## Black soldier fly (Hermetia illucens) larvae compared with eggs, whole-body proteome (rows 1–369 of 1479)

This comparison sets whole black soldier fly larvae against whole eggs, both analysed by label-free shotgun proteomics. Moving from egg to larva takes the animal from an embryo that lives on maternal yolk to a feeding animal with gut, muscle, fat body and cuticle.

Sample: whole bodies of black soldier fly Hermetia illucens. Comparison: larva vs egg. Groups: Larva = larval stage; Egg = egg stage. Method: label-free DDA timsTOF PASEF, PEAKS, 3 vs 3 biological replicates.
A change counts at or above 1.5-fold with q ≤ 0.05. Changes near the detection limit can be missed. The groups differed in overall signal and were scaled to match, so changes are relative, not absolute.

Of 2567 proteins compared, 870 were higher and 609 lower in “Larva” than in “Egg”.

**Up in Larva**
actin-5 muscle-specific (XP_037916552.1): 8300-fold, 3/3 agree
protein SCO1 homolog mitochondrial (XP_037926819.1): 490-fold, 2/2 agree
retinal dehydrogenase 2-like (XP_037924098.1): 250-fold, 3/3 agree
uncharacterized protein LOC119648606 (XP_037906303.1): 240-fold, 3/3 agree
glutathione S-transferase 1-like (XP_037910145.1): 230-fold, 3/3 agree
D-2-hydroxyglutarate dehydrogenase mitochondrial isoform X1 (XP_037903421.1): 220-fold, 3/3 agree
glutactin-like (XP_037908491.1): 150-fold, 3/3 agree
transforming growth factor-beta-induced protein ig-h3 (XP_037923057.1): 150-fold, 3/3 agree
uncharacterized protein LOC119657098 (XP_037919782.1): 110-fold, 3/3 agree
general odorant-binding protein 99a-like (XP_037915880.1): 100-fold, 3/3 agree
neuroglian isoform X2 (XP_037921152.1): 92-fold, 3/3 agree
ester hydrolase C11orf54 homolog (XP_037927151.1): 84-fold, 3/3 agree
aldo-keto reductase family 1 member B1-like (XP_037912777.1): 78-fold, 3/3 agree
phosphoenolpyruvate carboxykinase (XP_037914313.1): 75-fold, 3/3 agree
alcohol dehydrogenase class-3-like partial (XP_037921223.1): 70-fold, 3/3 agree
uncharacterized protein LOC119658962 (XP_037922764.1): 70-fold, 3/3 agree
uncharacterized protein LOC119661201 isoform X2 (XP_037926350.1): 68-fold, 3/3 agree
uncharacterized protein LOC119658208 (XP_037921402.1): 63-fold, 3/3 agree
lipase member H-A-like isoform X2 (XP_037903887.1): 57-fold, 3/3 agree
6-phosphogluconate dehydrogenase decarboxylating (XP_037903425.1): 49-fold, 3/3 agree
gram-negative bacteria-binding protein 3-like (XP_037908286.1): 47-fold, 3/3 agree
probable peroxisomal acyl-coenzyme A oxidase 1 (XP_037914331.1): 47-fold, 3/3 agree
polyadenylate-binding protein isoform X2 (XP_037915555.1): 45-fold, 2/2 agree
general odorant-binding protein 99a-like (XP_037916611.1): 39-fold, 3/3 agree
apyrase-like (XP_037916090.1): 39-fold, 3/3 agree
filamin-A isoform X2 (XP_037910392.1): 38-fold, 3/3 agree
N-acetylneuraminate lyase-like (XP_037913182.1): 36-fold, 3/3 agree
ATP-citrate synthase isoform X2 (XP_037905506.1): 35-fold, 3/3 agree
peroxisomal multifunctional enzyme type 2 (XP_037906311.1): 31-fold, 3/3 agree
thioredoxin reductase 1 mitochondrial-like isoform X2 (XP_037921521.1): 31-fold, 3/3 agree
uncharacterized protein LOC119654413 (XP_037915729.1): 29-fold, 3/3 agree
NADP-dependent malic enzyme isoform X1 (XP_037910923.1): 27-fold, 3/3 agree
probable peroxisomal acyl-coenzyme A oxidase 1 (XP_037926471.1): 27-fold, 3/3 agree
protein D3-like (XP_037910097.1): 27-fold, 3/3 agree
cytochrome b-c1 complex subunit 8 (XP_037908493.1): 23-fold, 3/3 agree
aldo-keto reductase family 1 member B1-like (XP_037907676.1): 23-fold, 3/3 agree
general odorant-binding protein 99a-like (XP_037918330.1): 22-fold, 3/3 agree
reticulon-1-A isoform X4 (XP_037914738.1): 21-fold, 3/3 agree
zinc carboxypeptidase (XP_037909350.1): 20-fold, 3/3 agree
general odorant-binding protein 99b-like (XP_037916589.1): 19-fold, 3/3 agree
cAMP-dependent protein kinase type I regulatory subunit isoform X3 (XP_037908710.1): 19-fold, 3/3 agree
glyoxylate reductase/hydroxypyruvate reductase-like isoform X2 (XP_037915607.1): 18-fold, 2/2 agree
fructose-1 6-bisphosphatase 1 isoform X2 (XP_037910085.1): 18-fold, 3/3 agree
cytochrome b-c1 complex subunit 6 mitochondrial (XP_037922174.1): 17-fold, 3/3 agree
phenoloxidase 2 (XP_037902495.1): 16-fold, 3/3 agree
putative pterin-4-alpha-carbinolamine dehydratase (XP_037912803.1): 15-fold, 3/3 agree
isochorismatase domain-containing protein 1-like (XP_037912086.1): 15-fold, 3/3 agree
mitochondrial 2-oxodicarboxylate carrier (XP_037916496.1): 15-fold, 3/3 agree
alpha-N-acetylgalactosaminidase (XP_037924891.1): 14-fold, 3/3 agree
uncharacterized protein LOC119646638 (XP_037903079.1): 14-fold, 3/3 agree
uncharacterized protein LOC119654537 (XP_037915910.1): 14-fold, 3/3 agree
glycerol kinase (XP_037906913.1): 14-fold, 3/3 agree
uncharacterized protein LOC119655818 (XP_037917851.1): 13-fold, 3/3 agree
very long-chain-fatty-acid--CoA ligase bubblegum-like (XP_037911335.1): 12-fold, 3/3 agree
myophilin (XP_037905875.1): 12-fold, 3/3 agree
uncharacterized protein LOC119658684 (XP_037922195.1): 11-fold, 3/3 agree
protein Mo25 (XP_037920150.1): 11-fold, 3/3 agree
antichymotrypsin-2-like isoform X5 (XP_037923513.1): 11-fold, 3/3 agree
putative aminopeptidase W07G4.4 (XP_037914095.1): 11-fold, 3/3 agree
uncharacterized protein LOC119660873 (XP_037925712.1): 10-fold, 3/3 agree
nucleolar GTP-binding protein 1 (XP_037919498.1): 9.5-fold, 3/3 agree
chitin deacetylase 1 (XP_037905030.1): 9.5-fold, 3/3 agree
uncharacterized protein LOC119652493 (XP_037912604.1): 9-fold, 3/3 agree
peptidoglycan-recognition protein 1-like isoform X2 (XP_037919931.1): 9-fold, 3/3 agree
isocitrate dehydrogenase (XP_037921039.1): 8.8-fold, 3/3 agree
uncharacterized protein LOC119660057 (XP_037924363.1): 8.7-fold, 3/3 agree
PRA1 family protein 2 (XP_037925988.1): 8.6-fold, 3/3 agree
uncharacterized protein LOC119659009 (XP_037922822.1): 8.3-fold, 3/3 agree
mannose-1-phosphate guanyltransferase beta (XP_037923152.1): 8-fold, 3/3 agree
protein obstructor-E (XP_037919608.1): 7.8-fold, 3/3 agree
V-type proton ATPase subunit D 1 (XP_037917052.1): 7.8-fold, 3/3 agree
uncharacterized protein LOC119654142 (XP_037915234.1): 7.3-fold, 3/3 agree
cytochrome b5 (XP_037914985.1): 7.2-fold, 3/3 agree
alpha-methylacyl-CoA racemase (XP_037913255.1): 7.1-fold, 3/3 agree
inositol-3-phosphate synthase (XP_037915565.1): 7-fold, 3/3 agree
L-lactate dehydrogenase (XP_037906720.1): 7-fold, 3/3 agree
general odorant-binding protein 99a-like (XP_037918321.1): 6.8-fold, 3/3 agree
cystathionine beta-synthase-like protein (XP_037919181.1): 6.8-fold, 3/3 agree
V-type proton ATPase subunit d 1 (XP_037920635.1): 6.6-fold, 3/3 agree
transferrin (XP_037919193.1): 6.5-fold, 3/3 agree
NPC intracellular cholesterol transporter 2 homolog a (XP_037915799.1): 6.5-fold, 3/3 agree
cytoplasmic aconitate hydratase-like (XP_037910515.1): 6.4-fold, 3/3 agree
mitochondrial 2-oxoglutarate/malate carrier protein (XP_037915353.1): 5.9-fold, 3/3 agree
aldo-keto reductase family 1 member B7-like (XP_037908552.1): 5.8-fold, 3/3 agree
V-type proton ATPase subunit C isoform X5 (XP_037925244.1): 5.7-fold, 3/3 agree
rutC family protein UK114 isoform X1 (XP_037908355.1): 5.7-fold, 3/3 agree
gram-negative bacteria-binding protein 1-like (XP_037905888.1): 5.7-fold, 3/3 agree
protein eiger isoform X2 (XP_037923388.1): 5.6-fold, 3/3 agree
5-oxoprolinase (XP_037915297.1): 5.4-fold, 3/3 agree
cytochrome b-c1 complex subunit 9 (XP_037917298.1): 5.4-fold, 3/3 agree
thioredoxin domain-containing protein (XP_037910343.1): 5.2-fold, 3/3 agree
NADH dehydrogenase [ubiquinone] 1 alpha subcomplex subunit 9 mitochondrial (XP_037907410.1): 5.1-fold, 3/3 agree

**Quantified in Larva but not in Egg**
pupal cuticle protein Edg-78E-like (XP_037908166.1): 3/3 replicates
hexamerin-1.1-like (XP_037906648.1): 3/3 replicates
hexamerin-1.1-like (XP_037904991.1): 3/3 replicates
larval serum protein 1 alpha chain-like (XP_037906789.1): 3/3 replicates
myophilin (XP_037926640.1): 3/3 replicates
larval serum protein 2-like (XP_037911086.1): 3/3 replicates
basement membrane-specific heparan sulfate proteoglycan core protein isoform X2 (XP_037917073.1): 3/3 replicates
uncharacterized protein LOC119651046 isoform X1 (XP_037910297.1): 3/3 replicates
retinal dehydrogenase 1-like (XP_037922639.1): 3/3 replicates
larval serum protein 1 alpha chain-like (XP_037904997.1): 3/3 replicates
uncharacterized protein LOC119653138 (XP_037913598.1): 3/3 replicates
probable trehalose-phosphate phosphatase J (XP_037903193.1): 3/3 replicates
uncharacterized protein LOC119652895 (XP_037913195.1): 3/3 replicates
obscurin (XP_037913607.1): 3/3 replicates
pupal cuticle protein-like (XP_037919971.1): 3/3 replicates
hemocytin (XP_037908738.1): 3/3 replicates
uncharacterized transmembrane protein DDB_G0289901-like (XP_037904706.1): 3/3 replicates
flexible cuticle protein 12-like (XP_037905281.1): 3/3 replicates
endocuticle structural glycoprotein SgAbd-9-like (XP_037922689.1): 3/3 replicates
hexamerin-1.1-like (XP_037904992.1): 3/3 replicates
protein obstructor-E isoform X1 (XP_037911655.1): 3/3 replicates
paramyosin long form isoform X1 (XP_037904498.1): 3/3 replicates
muscle-specific protein 20-like (XP_037914038.1): 3/3 replicates
pupal cuticle protein Edg-78E-like (XP_037906417.1): 3/3 replicates
larval cuticle protein A2B-like (XP_037913001.1): 3/3 replicates
pupal cuticle protein Edg-78E-like (XP_037921258.1): 3/3 replicates
D-beta-hydroxybutyrate dehydrogenase mitochondrial isoform X5 (XP_037917048.1): 3/3 replicates
collagen alpha-1(IV) chain (XP_037925299.1): 3/3 replicates
larval cuticle protein A3A-like (XP_037907727.1): 3/3 replicates
pupal cuticle protein Edg-78E-like (XP_037921615.1): 3/3 replicates
cytochrome b5-related protein-like (XP_037913012.1): 3/3 replicates
succinate--CoA ligase (XP_037925256.1): 3/3 replicates
flexible cuticle protein 12-like (XP_037905280.1): 3/3 replicates
fibroin heavy chain-like (XP_037909880.1): 3/3 replicates
nesprin-1 isoform X7 (XP_037913696.1): 3/3 replicates
trypsin delta-like (XP_037916201.1): 3/3 replicates
protein hu-li tai shao isoform X2 (XP_037916925.1): 3/3 replicates
actin-87E (XP_037920318.1): 3/3 replicates
myosin light chain alkali isoform X2 (XP_037919936.1): 3/3 replicates
farnesol dehydrogenase-like (XP_037910776.1): 3/3 replicates
endocuticle structural protein SgAbd-6-like (XP_037906659.1): 3/3 replicates
alcohol dehydrogenase 1-like (XP_037915405.1): 3/3 replicates
peptidoglycan-recognition protein LB-like (XP_037925153.1): 3/3 replicates
carbonic anhydrase (XP_037911004.1): 3/3 replicates
brachyurin-like (XP_037906787.1): 3/3 replicates
larval cuticle protein LCP-30-like (XP_037921382.1): 3/3 replicates
muscle-specific protein 20-like (XP_037914037.1): 3/3 replicates
troponin I isoform X12 (XP_037921696.1): 3/3 replicates
alpha-amylase A-like (XP_037914314.1): 3/3 replicates
probable chitinase 10 (XP_037913621.1): 3/3 replicates
acyl-CoA-binding protein homolog (XP_037908495.1): 3/3 replicates
laminin subunit beta-1 (XP_037922725.1): 3/3 replicates
spidroin-1-like (XP_037907194.1): 3/3 replicates
myosin regulatory light chain 2 (XP_037910557.1): 3/3 replicates
cuticle protein 16.5-like (XP_037907158.1): 3/3 replicates
uncharacterized protein LOC119661441 (XP_037926715.1): 3/3 replicates
uncharacterized protein LOC119648195 (XP_037905715.1): 3/3 replicates
general odorant-binding protein 99a-like (XP_037916838.1): 3/3 replicates
acetyl-CoA carboxylase isoform X1 (XP_037915167.1): 3/3 replicates
pupal cuticle protein Edg-78E-like (XP_037908331.1): 3/3 replicates
endocuticle structural glycoprotein SgAbd-2-like (XP_037920054.1): 3/3 replicates
endocuticle structural protein SgAbd-6-like (XP_037908597.1): 3/3 replicates
aminopeptidase N-like isoform X1 (XP_037920001.1): 3/3 replicates
serine protease inhibitor 77Ba-like (XP_037907979.1): 3/3 replicates
neuropeptide-like protein 32 (XP_037902572.1): 3/3 replicates
enolase-phosphatase E1 (XP_037919652.1): 3/3 replicates
uncharacterized protein LOC119653884 isoform X2 (XP_037914932.1): 3/3 replicates
larval cuticle protein A2B-like (XP_037912998.1): 3/3 replicates
glutactin-like (XP_037907834.1): 3/3 replicates
endocuticle structural glycoprotein SgAbd-8-like (XP_037922223.1): 3/3 replicates
probable cytochrome P450 6a13 (XP_037909500.1): 3/3 replicates
cuticle protein 16.5-like (XP_037920305.1): 3/3 replicates
glutathione S-transferase 1-like (XP_037905777.1): 3/3 replicates
troponin C-like (XP_037921207.1): 3/3 replicates
endocuticle structural glycoprotein SgAbd-2-like (XP_037924026.1): 3/3 replicates
barrier-to-autointegration factor-like (XP_037903310.1): 3/3 replicates
proprotein convertase subtilisin/kexin type 5-like (XP_037903754.1): 3/3 replicates
larval serum protein 1 gamma chain-like (XP_037905738.1): 3/3 replicates
glycine dehydrogenase (decarboxylating) mitochondrial (XP_037922743.1): 3/3 replicates
microtubule-associated protein RP/EB family member 1 isoform X4 (XP_037913124.1): 3/3 replicates
uncharacterized protein LOC119658961 (XP_037922762.1): 3/3 replicates
uncharacterized protein LOC119651475 (XP_037911013.1): 3/3 replicates
adenosine deaminase 2-like isoform X2 (XP_037907279.1): 3/3 replicates
mite allergen Eur m 3-like (XP_037903282.1): 3/3 replicates
fibroin heavy chain-like (XP_037919741.1): 3/3 replicates
D-aspartate oxidase (XP_037915358.1): 3/3 replicates
uncharacterized protein LOC119651048 (XP_037910301.1): 3/3 replicates
glutathione S-transferase 1-like (XP_037908463.1): 3/3 replicates
glucose dehydrogenase (XP_037917075.1): 3/3 replicates
retinal dehydrogenase 1-like (XP_037922640.1): 3/3 replicates
fatty-acid amide hydrolase 2-like (XP_037916127.1): 3/3 replicates
embryonic protein DC-8 isoform X3 (XP_037914292.1): 3/3 replicates
inactive serine protease scarface (XP_037922731.1): 3/3 replicates

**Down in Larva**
putative vitellogenin receptor (XP_037926969.1): 5500-fold, 3/3 agree
nucleoplasmin-like protein isoform X2 (XP_037909439.1): 1900-fold, 3/3 agree
glycerol-3-phosphate acyltransferase 1 mitochondrial isoform X2 (XP_037909776.1): 800-fold, 3/3 agree
lipase member I-like (XP_037903873.1): 370-fold, 3/3 agree
MICOS complex subunit MIC13 homolog QIL1 (XP_037908830.1): 160-fold, 3/3 agree
heat shock protein 27-like (XP_037907065.1): 120-fold, 3/3 agree
uncharacterized protein LOC119647079 (XP_037903764.1): 110-fold, 2/2 agree
protein NASP homolog (XP_037923552.1): 62-fold, 2/2 agree
ATP-dependent RNA helicase vasa (XP_037911390.1): 44-fold, 2/2 agree
TBC1 domain family member 15 (XP_037908558.1): 43-fold, 3/3 agree
thymidylate synthase (XP_037919232.1): 41-fold, 2/2 agree
SRSF protein kinase 3 isoform X1 (XP_037904086.1): 41-fold, 3/3 agree
general odorant-binding protein 99a-like (XP_037910875.1): 37-fold, 2/2 agree
histidine triad nucleotide-binding protein 1 (XP_037906478.1): 34-fold, 2/2 agree
glutamyl aminopeptidase-like isoform X1 (XP_037910149.1): 32-fold, 3/3 agree
phenylalanine--tRNA ligase alpha subunit (XP_037913302.1): 30-fold, 3/3 agree
phosphoribosylformylglycinamidine synthase (XP_037912809.1): 29-fold, 3/3 agree
peroxiredoxin-6 isoform X3 (XP_037909642.1): 25-fold, 3/3 agree
protein aubergine (XP_037911993.1): 25-fold, 3/3 agree
aldo-keto reductase family 1 member B1-like (XP_037907679.1): 22-fold, 3/3 agree
ruvB-like helicase 1 (XP_037924443.1): 21-fold, 2/2 agree
FAS-associated factor 1 (XP_037902644.1): 20-fold, 3/3 agree
ATP synthase subunit delta mitochondrial (XP_037919784.1): 20-fold, 2/2 agree
ubiquitin conjugation factor E4 B (XP_037914791.1): 20-fold, 3/3 agree
microtubule-associated protein futsch-like isoform X1 (XP_037904146.1): 19-fold, 2/2 agree
SUMO-activating enzyme subunit 2 (XP_037927131.1): 19-fold, 3/3 agree
prothymosin alpha-A-like (XP_037911394.1): 19-fold, 3/3 agree
ras GTPase-activating protein-binding protein 2 (XP_037921904.1): 18-fold, 3/3 agree
probable protein phosphatase CG10417 (XP_037923415.1): 18-fold, 3/3 agree
probable methylthioribulose-1-phosphate dehydratase (XP_037919069.1): 17-fold, 2/2 agree
actin-related protein 1 (XP_037923259.1): 17-fold, 2/2 agree
nuclear pore complex protein Nup154 isoform X2 (XP_037912676.1): 16-fold, 3/3 agree
translin (XP_037922890.1): 16-fold, 2/2 agree
translation initiation factor IF-3 (XP_037915594.1): 15-fold, 3/3 agree
E3 ubiquitin-protein ligase HUWE1 (XP_037925491.1): 15-fold, 3/3 agree
nascent polypeptide-associated complex subunit alpha (XP_037926733.1): 14-fold, 3/3 agree
phenylalanine--tRNA ligase beta subunit (XP_037913104.1): 13-fold, 3/3 agree
protein disulfide-isomerase A5 (XP_037911856.1): 13-fold, 3/3 agree
ubiquitin carboxyl-terminal hydrolase isoform X2 (XP_037911694.1): 12-fold, 3/3 agree
protein farnesyltransferase/geranylgeranyltransferase type-1 subunit alpha (XP_037916850.1): 12-fold, 3/3 agree
C-terminal-binding protein isoform X3 (XP_037913490.1): 11-fold, 3/3 agree
ATP-binding cassette sub-family F member 2 (XP_037914192.1): 11-fold, 3/3 agree
NIF3-like protein 1 (XP_037919969.1): 11-fold, 2/2 agree
3-hydroxyacyl-CoA dehydrogenase type-2 (XP_037903042.1): 10-fold, 3/3 agree
CAD protein (XP_037918952.1): 10-fold, 3/3 agree
ubiquitin carboxyl-terminal hydrolase 5 (XP_037917255.1): 10-fold, 3/3 agree
N-acetylgalactosaminyltransferase 7 (XP_037919176.1): 9.8-fold, 2/2 agree
protein arginine N-methyltransferase 1-B (XP_037918846.1): 9.6-fold, 3/3 agree
protein MEMO1 (XP_037909465.1): 9.5-fold, 3/3 agree
endoplasmic reticulum metallopeptidase 1-like (XP_037920287.1): 9.5-fold, 3/3 agree
26S proteasome non-ATPase regulatory subunit 4 (XP_037905997.1): 9.4-fold, 3/3 agree
ferrochelatase mitochondrial (XP_037913768.1): 8.9-fold, 3/3 agree
ubiquitin-conjugating enzyme E2 G1 (XP_037922491.1): 8.6-fold, 2/2 agree
chromobox protein homolog 3-like (XP_037926918.1): 8.5-fold, 2/2 agree
nuclear pore complex protein Nup93-1-like (XP_037920195.1): 8.3-fold, 3/3 agree
26S proteasome regulatory subunit 7 (XP_037914953.1): 8.2-fold, 3/3 agree
GTP-binding nuclear protein Ran (XP_037903961.1): 8.2-fold, 3/3 agree
mitochondrial import receptor subunit TOM70 isoform X2 (XP_037915060.1): 8-fold, 2/2 agree
26S proteasome regulatory subunit 4 (XP_037909869.1): 8-fold, 3/3 agree
stress-induced-phosphoprotein 1 (XP_037916681.1): 7.8-fold, 3/3 agree
26S proteasome regulatory subunit 8 (XP_037921041.1): 7.7-fold, 3/3 agree
dynein light chain roadblock-type 2-like (XP_037917815.1): 7.6-fold, 2/2 agree
ubiquitin carboxyl-terminal hydrolase 7 (XP_037925296.1): 7.4-fold, 3/3 agree
glutathione S-transferase 1-like (XP_037907553.1): 7.2-fold, 3/3 agree
acetyl-CoA acetyltransferase cytosolic (XP_037908318.1): 7.2-fold, 2/2 agree
actin-interacting protein 1 isoform X2 (XP_037909173.1): 7.1-fold, 3/3 agree
mitochondrial import receptor subunit TOM40 homolog 1-like (XP_037925935.1): 7-fold, 3/3 agree
uncharacterized protein LOC119648140 (XP_037905614.1): 7-fold, 3/3 agree
46 kDa FK506-binding nuclear protein (XP_037912642.1): 6.9-fold, 3/3 agree
tripeptidyl-peptidase 2 (XP_037924946.1): 6.9-fold, 3/3 agree
eukaryotic translation initiation factor 3 subunit I (XP_037907449.1): 6.8-fold, 3/3 agree
plasminogen activator inhibitor 1 RNA-binding protein-like (XP_037925321.1): 6.8-fold, 3/3 agree
ras-related protein Rab-39B (XP_037920457.1): 6.7-fold, 2/2 agree
phagocyte signaling-impaired protein (XP_037924140.1): 6.5-fold, 3/3 agree
RNA-binding protein lark (XP_037904247.1): 6.4-fold, 3/3 agree
eukaryotic translation initiation factor 1A X-chromosomal (XP_037924271.1): 6.4-fold, 3/3 agree
'inosine-5''-monophosphate dehydrogenase-like (XP_037922632.1): 6.3-fold, 3/3 agree
cullin-1 (XP_037923425.1): 6-fold, 3/3 agree
protein sly1 homolog (XP_037923182.1): 5.9-fold, 3/3 agree
serine/threonine-protein phosphatase PP2A (XP_037904130.1): 5.9-fold, 3/3 agree
beta-ureidopropionase (XP_037902864.1): 5.8-fold, 3/3 agree
actin-related protein 3 (XP_037905648.1): 5.6-fold, 3/3 agree
vitellogenin-A1-like (XP_037926124.1): 5.5-fold, 3/3 agree
MYG1 protein (XP_037923350.1): 5.4-fold, 3/3 agree
adenylyl cyclase-associated protein 1 isoform X3 (XP_037904651.1): 5.3-fold, 3/3 agree
RAC serine/threonine-protein kinase (XP_037923129.1): 5.3-fold, 2/2 agree
uncharacterized protein LOC119660626 (XP_037925259.1): 5.2-fold, 2/2 agree
ubiquitin-conjugating enzyme E2 H (XP_037919129.1): 5.1-fold, 3/3 agree
dehydrogenase/reductase SDR family member 4-like (XP_037908139.1): 5.1-fold, 3/3 agree
ubiquitin-like modifier-activating enzyme 1 (XP_037918658.1): 5-fold, 3/3 agree
complex I assembly factor ACAD9 mitochondrial (XP_037921227.1): 5-fold, 3/3 agree
COP9 signalosome complex subunit 3 (XP_037907855.1): 4.9-fold, 3/3 agree

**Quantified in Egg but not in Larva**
tubulin alpha-8 chain (XP_037906089.1): 3/3 replicates
protein starmaker-like (XP_037919713.1): 3/3 replicates
heat shock protein 27-like (XP_037908218.1): 3/3 replicates
heat shock protein 27-like (XP_037907149.1): 3/3 replicates
farnesol dehydrogenase-like (XP_037923049.1): 3/3 replicates
myotubularin-related protein 14 (XP_037926706.1): 3/3 replicates
chorion peroxidase (XP_037923459.1): 3/3 replicates
vitellogenin-2-like (XP_037920414.1): 3/3 replicates
leucine-rich repeat-containing G-protein coupled receptor 4-like (XP_037923636.1): 3/3 replicates
enhancer of mRNA-decapping protein 3 isoform X1 (XP_037906851.1): 3/3 replicates
aminopeptidase N (XP_037909386.1): 3/3 replicates
pancreatic triacylglycerol lipase-like (XP_037903889.1): 3/3 replicates
lipase member H-A-like isoform X2 (XP_037903870.1): 3/3 replicates
vitellogenin-3-like (XP_037920555.1): 3/3 replicates
splicing factor 3A subunit 1 (XP_037924249.1): 3/3 replicates
beclin 1-associated autophagy-related key regulator (XP_037912161.1): 3/3 replicates
lipase member I-like (XP_037903034.1): 3/3 replicates
TP53-binding protein 1-like (XP_037914213.1): 3/3 replicates
ubiquitin-conjugating enzyme E2 G2 (XP_037915930.1): 3/3 replicates
dihydroorotate dehydrogenase (quinone) mitochondrial (XP_037924719.1): 3/3 replicates
E3 ubiquitin-protein ligase Kcmf1 (XP_037924927.1): 3/3 replicates
heterogeneous nuclear ribonucleoprotein A1-like (XP_037903395.1): 3/3 replicates
vitellogenin-1-like (XP_037919712.1): 3/3 replicates
glutathione S-transferase 1-like (XP_037916763.1): 3/3 replicates
ribosome-recycling factor mitochondrial (XP_037907977.1): 3/3 replicates
chromosome-associated kinesin KIF4 (XP_037921886.1): 3/3 replicates
inner centromere protein (XP_037918391.1): 3/3 replicates
retinal dehydrogenase 1-like (XP_037923551.1): 3/3 replicates
DNA replication licensing factor MCM4 (XP_037924561.1): 3/3 replicates
molybdopterin synthase catalytic subunit (XP_037913376.1): 3/3 replicates
DNA replication licensing factor Mcm2 (XP_037923977.1): 3/3 replicates
glutathione S-transferase 1-like (XP_037916338.1): 3/3 replicates
BRCA1-associated protein (XP_037922576.1): 3/3 replicates
uncharacterized protein LOC119652820 (XP_037913075.1): 3/3 replicates
gelsolin isoform X2 (XP_037922767.1): 3/3 replicates
39S ribosomal protein L3 mitochondrial (XP_037919527.1): 3/3 replicates
ribose-phosphate pyrophosphokinase 1 isoform X5 (XP_037907619.1): 3/3 replicates
ribonucleoside-diphosphate reductase large subunit (XP_037926704.1): 3/3 replicates
DNA ligase 1 isoform X1 (XP_037916527.1): 3/3 replicates
protein SGT1 homolog (XP_037926231.1): 3/3 replicates
protein yellow (XP_037906312.1): 3/3 replicates
uncharacterized protein LOC119648785 isoform X1 (XP_037906552.1): 3/3 replicates
ran-binding protein 3 isoform X1 (XP_037912826.1): 3/3 replicates
tubulin gamma-1 chain (XP_037910877.1): 3/3 replicates
protein groucho-like (XP_037914487.1): 3/3 replicates
geranylgeranyl transferase type-1 subunit beta (XP_037902462.1): 3/3 replicates
general odorant-binding protein 99a-like (XP_037926927.1): 3/3 replicates
general odorant-binding protein 99a-like (XP_037916014.1): 3/3 replicates
polyadenylate-binding protein-interacting protein 1 isoform X2 (XP_037915925.1): 3/3 replicates
protein wech (XP_037903991.1): 3/3 replicates
cyclin-dependent kinase 9 (XP_037903327.1): 3/3 replicates
epidermal growth factor receptor substrate 15-like 1 isoform X2 (XP_037902605.1): 3/3 replicates
importin subunit alpha (XP_037913067.1): 3/3 replicates
egl nine homolog 1 isoform X1 (XP_037922514.1): 3/3 replicates
rab3 GTPase-activating protein catalytic subunit (XP_037903394.1): 3/3 replicates
uncharacterized protein LOC119648794 (XP_037906567.1): 3/3 replicates
ubiquitin thioesterase OTU1 (XP_037905307.1): 3/3 replicates
probable serine hydrolase (XP_037905264.1): 3/3 replicates
thymosin beta isoform X2 (XP_037919442.1): 3/3 replicates
ubiquitin-like protein 7 (XP_037922502.1): 3/3 replicates
'7-methylguanosine phosphate-specific 5''-nucleotidase isoform X1 (XP_037916081.1): 3/3 replicates
aurora kinase C (XP_037923468.1): 3/3 replicates
PI-stichotoxin-She2a-like (XP_037903432.1): 3/3 replicates
histone chaperone asf1 (XP_037907029.1): 3/3 replicates
aladin (XP_037920064.1): 3/3 replicates
uncharacterized protein LOC119654127 (XP_037915218.1): 3/3 replicates
phosphoglycerate mutase 2-like (XP_037912737.1): 3/3 replicates
serine protease HTRA2 mitochondrial-like (XP_037909541.1): 3/3 replicates
39S ribosomal protein L41 mitochondrial (XP_037916616.1): 3/3 replicates
LIM domain-containing protein jub isoform X2 (XP_037919710.1): 3/3 replicates
uncharacterized protein LOC119653509 (XP_037914097.1): 3/3 replicates
'pseudouridine-5''-phosphate glycosidase (XP_037924318.1): 3/3 replicates
probable cytochrome P450 6a20 (XP_037923328.1): 3/3 replicates
phosphatidate phosphatase LPIN2 isoform X3 (XP_037924812.1): 3/3 replicates
chromobox protein homolog 1-like isoform X2 (XP_037915488.1): 3/3 replicates
larval cuticle protein 65Ag1-like (XP_037916158.1): 3/3 replicates
protoporphyrinogen oxidase (XP_037911828.1): 3/3 replicates
replication protein A 70 kDa DNA-binding subunit (XP_037924433.1): 3/3 replicates
protein SMG9 isoform X2 (XP_037914328.1): 3/3 replicates
kinesin-like protein Klp61F (XP_037908935.1): 3/3 replicates
replication factor C subunit 3 (XP_037919379.1): 3/3 replicates
glycogen debranching enzyme isoform X1 (XP_037912682.1): 3/3 replicates
protein maelstrom 1 (XP_037917527.1): 3/3 replicates
uncharacterized protein LOC119661631 isoform X3 (XP_037926980.1): 3/3 replicates
uncharacterized protein LOC119646163 (XP_037902464.1): 3/3 replicates
coiled-coil domain-containing protein 22 homolog (XP_037917545.1): 3/3 replicates
proliferating cell nuclear antigen (XP_037910492.1): 3/3 replicates
farnesol dehydrogenase-like (XP_037926799.1): 3/3 replicates
reticulocyte-binding protein 2 homolog a isoform X11 (XP_037905944.1): 3/3 replicates
glycerophosphocholine phosphodiesterase GPCPD1 isoform X1 (XP_037906612.1): 3/3 replicates
RNA-binding protein 8A (XP_037919453.1): 3/3 replicates
kinesin-like protein subito (XP_037923922.1): 3/3 replicates

Larval storage proteins, including hexamerins and larval serum proteins, are detected in larvae but not in eggs, and a muscle-specific actin is strongly higher. On the egg side are a vitellogenin receptor, chorion peroxidase, nucleoplasmin, the germline RNA helicase vasa and the Piwi protein aubergine.